Proteasome subunit beta (Prosbeta1), Drosophila melanogaster

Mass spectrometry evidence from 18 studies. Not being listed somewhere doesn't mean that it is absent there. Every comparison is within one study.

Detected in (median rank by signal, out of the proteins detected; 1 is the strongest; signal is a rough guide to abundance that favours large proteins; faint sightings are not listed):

S2 cells (Drosophila melanogaster with Cricket paralysis virus); #220 of 1400 (1 study)
S2 cells; #250 of 1400 (1 study)
testis; #680 of 5700 (1 study)
prepupa; #880 of 6900 (1 study)
trachea; #320 of 700 (1 study)
head; #960 of 5300 (3 studies, 870 to 1500)
midgut; #640 of 1900 (2 studies, 430 to 850)
whole body; #850 of 3100 (3 studies, 740 to 1600)
S2R+ cells; #1200 of 4200 (1 study)
female reproductive tract; #930 of 1700 (1 study)
male accessory gland; #890 of 1500 (1 study)
larva; #1700 of 5100 (2 studies, 1700 to 1800)
flight muscle; #1400 of 2200 (1 study)

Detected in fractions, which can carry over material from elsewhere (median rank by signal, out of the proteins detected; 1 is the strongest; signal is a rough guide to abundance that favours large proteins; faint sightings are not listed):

L2-4 cells, cytoplasm; #260 of 3300 (1 study)
L2-4 cells, membranes; #510 of 3900 (1 study)
L2-4 cells, chromatin; #510 of 3400 (1 study)
L2-4 cells, soluble nuclear extract; #590 of 3800 (1 study)

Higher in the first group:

salm knockdown vs wild type [indirect flight muscles of adult Drosophila melanogaster]: 1.4x (n=2)

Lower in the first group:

P. entomophila infection (16 h) vs uninfected [dissected guts of adult female Drosophila melanogaster]: 1.6x (n=5)

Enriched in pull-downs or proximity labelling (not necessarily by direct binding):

cytosolic V5-TurboID vs lacZ without TurboID [NeutrAvidin pull-downs of biotinylated proteins from fat body of Drosophila melanogaster larvae 6 h after wing imaginal disc ablation]: 22x (n=3)
cytosolic V5-TurboID vs lacZ without TurboID [NeutrAvidin pull-downs of biotinylated proteins from fat body of non-ablated Drosophila melanogaster larvae, sampled at the 0 h time point]: quantified only in cytosolic V5-TurboID (n=3)